# Lipidome of mouse pancreatic cancer cells sorted from orthotopic tumors in myeloid Arg1-deleted hosts, safflower oil control (rows 1–121 of 242)

YFP-marked mouse pancreatic ductal adenocarcinoma cells were grown as orthotopic tumors in C57BL/6 mice in which Lyz2-Cre deletes floxed Arg1 in myeloid cells. Without myeloid arginase 1 to consume it, arginine in these tumors stays near plasma levels. The mice received safflower oil by daily gavage for four weeks as the control for a PUFA-rich tung oil treatment. Cancer cells were then recovered from the dissociated tumors by sorting for YFP and profiled by lipidomics in positive ion mode.

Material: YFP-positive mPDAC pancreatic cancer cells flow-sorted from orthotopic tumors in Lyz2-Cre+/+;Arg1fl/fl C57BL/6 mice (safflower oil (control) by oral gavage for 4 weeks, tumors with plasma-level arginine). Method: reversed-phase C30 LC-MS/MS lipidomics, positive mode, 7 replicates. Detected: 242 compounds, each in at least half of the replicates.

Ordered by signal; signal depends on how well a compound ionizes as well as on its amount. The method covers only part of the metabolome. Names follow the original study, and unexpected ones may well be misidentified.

1. PC O-32:1
2. TG 16:0_18:0_18:0
3. TG 18:0_36:2
4. PC O-34:1
5. TG 16:0_18:0_20:0
6. TG 16:0_18:0_20:4
7. PC 38:6
8. TG O-18:1_14:0_16:0
9. TG O-16:0_18:1_20:4
10. TG 16:0_18:1_20:4
11. TG O-16:0_18:0_22:4
12. TG 15:0_16:1_18:1
13. TG 18:2_18:2_20:4
14. TG 18:0_18:1_18:2
15. TG 14:1_18:0_20:0
16. PE P-18:0_20:4
17. TG O-18:0_18:1_18:2
18. TG 18:0_18:2_18:2
19. TG 18:2_37:1
20. PC 38:4
21. TG 14:0_16:0_18:1
22. TG 18:1_18:2_20:2
23. TG 15:0_18:1_18:2
24. TG 16:0_16:0_16:0
25. TG 16:0_17:1_18:1
26. TG 18:0_18:1_20:4
27. PC 18:2_18:1
28. TG 16:0_18:0_22:6
29. TG 18:0_18:2_20:0
30. PE 38:4
31. TG 14:0_16:1_18:1
32. TG 14:0_18:0_24:0
33. PC 40:8
34. TG 16:2_20:1_22:1
35. TG 16:0_18:1_24:4
36. TG 18:0_18:0_20:4
37. CE 22:6
38. TG 16:0_18:0_20:1
39. TG 16:0_16:1_18:1
40. PE 18:0_22:6
41. TG 14:0_16:0_16:0
42. PC 33:2
43. TG 18:0_18:2_20:4
44. PE 18:0_18:1
45. PC 36:2
46. TG O-18:0_18:1_20:4
47. TG 18:0_20:4_22:5
48. DG 19:2
49. SM 44:4;O2
50. PE 18:0_20:4
51. TG 14:0_19:0_19:0
52. TG 20:1_36:2
53. TG 16:0_18:2_22:6
54. TG 12:0_22:0_22:0
55. PC O-34:2
56. Cer 18:0;O2/24:0
57. CE 20:4
58. TG 16:0_16:1_18:0
59. SM 42:0;O2
60. Coenzyme Q10
61. DG 18:1_18:2
62. PC O-38:7
63. TG 15:0_16:0_18:1
64. SM 34:1;O2
65. TG 18:0_18:2_22:5
66. SM 41:3;O2
67. TG 18:1_18:2_22:6
68. TG 16:1_16:1_18:2
69. PC 34:2
70. TG 18:0_20:0_20:4
71. TG 16:0_18:0_18:2
72. TG O-16:0_18:0_20:4
73. TG 22:6_38:5
74. TG 16:0_18:1_18:1
75. TG 16:0_16:0_18:0
76. TG O-18:1_16:0_18:2
77. PC 40:7
78. TG 18:1_20:4_22:6
79. CE 22:4
80. Cer 18:0;O2/24:1
81. PC 36:4
82. TG 18:1_18:2_22:0
83. TG 12:0_16:0_18:2
84. TG 18:0_18:2_24:3
85. TG 20:4_20:4_20:4
86. PC 33:0
87. TG 18:2_18:2_24:0
88. TG O-18:0_14:0_16:0
89. SM 22:1;O3
90. TG 18:2_40:1
91. TG 16:0_17:0_18:1
92. TG 16:0_18:0_22:4
93. PC 40:6
94. PE P-18:0_22:6
95. PE P-18:1_22:6
96. TG 16:0_17:0_18:0
97. LPC 18:0
98. TG 16:1_18:1_22:0
99. TG O-16:0_16:0_18:1
100. LPC 30:0
101. PC 33:3
102. TG 16:0_16:3_18:2
103. PE 16:0_22:6
104. DG 18:0_18:0
105. PC 31:0
106. Cholesterol
107. PE P-18:0_18:2
108. PE 36:2
109. TG 14:0_18:2_20:4
110. TG 16:0_16:1_20:4
111. TG O-18:0_16:0_20:3
112. TG 18:0_32:1
113. TG 14:0_16:1_18:2
114. TG 18:0_18:2_20:2
115. Cer 18:1;O2/24:0
116. PC 30:0
117. PA O-20:2_18:2
118. PE 34:2
119. DG 16:0_18:0
120. PC O-32:0
121. TG 16:0_18:1_18:2

The ether-linked phosphatidylcholine PC O-32:1 heads the list, followed by triacylglycerols, many of which carry arachidonate or linoleate. Among the leading phospholipids are the polyunsaturated PC 38:6 and the plasmalogen PE P-18:0_20:4. Species-level chain assignments are from automated annotation, and anionic phospholipids are poorly captured in positive mode.